**MCM1, Pheromone receptor transcription factor in Saccharomyces cerevisiae [P11746]**

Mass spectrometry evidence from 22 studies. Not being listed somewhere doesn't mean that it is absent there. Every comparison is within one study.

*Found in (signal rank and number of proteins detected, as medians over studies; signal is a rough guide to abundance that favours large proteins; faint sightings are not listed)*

- cultured cells  rank 1700 of 4000 (19 studies, middle half 1400 to 2200)

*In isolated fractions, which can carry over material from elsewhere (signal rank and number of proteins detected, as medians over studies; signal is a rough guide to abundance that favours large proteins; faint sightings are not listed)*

- cultured cells, nucleus  rank 510 of 3300 (1 study)

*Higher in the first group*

- 37 °C vs 23 °C in wild type [mitochondria isolated from Saccharomyces cerevisiae YPH499 cells]: 3× (n=4)

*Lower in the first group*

- 42 °C for 30 min then recovery at 25 °C vs 25 °C [soluble fraction of Saccharomyces cerevisiae cultures]: 3.2× (n=3)